Proteins co-purifying with FLAG-tagged PIGBOS microprotein from human HEK293T cells

PIGBOS is a 54-amino-acid microprotein encoded on the strand opposite the PIGB gene. It sits in the outer mitochondrial membrane and helps restrain the unfolded protein response, the stress pathway triggered when misfolded proteins build up in the endoplasmic reticulum. HEK293T cells expressing FLAG-tagged PIGBOS were lysed and its binding partners were captured on anti-FLAG beads. Mock-transfected cells processed in the same way served as the background control.

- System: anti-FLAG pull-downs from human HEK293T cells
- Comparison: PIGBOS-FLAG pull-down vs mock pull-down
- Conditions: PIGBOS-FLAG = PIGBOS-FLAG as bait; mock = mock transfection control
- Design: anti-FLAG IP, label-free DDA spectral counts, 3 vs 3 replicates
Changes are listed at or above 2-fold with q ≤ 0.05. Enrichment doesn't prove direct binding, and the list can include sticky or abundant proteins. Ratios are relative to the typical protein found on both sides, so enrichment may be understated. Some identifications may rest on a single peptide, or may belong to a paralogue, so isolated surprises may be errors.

Of 650 proteins compared, 1 was enriched.

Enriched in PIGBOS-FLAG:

| symbol | accession | name | fold | replicates agreeing |
| --- | --- | --- | --- | --- |
| CLCC1 | Q96S66 | Chloride channel CLIC-like protein 1 | 29× | 3/3 |

CLCC1, a putative chloride channel of the endoplasmic reticulum, is enriched about 29-fold over mock, which fits PIGBOS acting at contacts between mitochondria and the ER.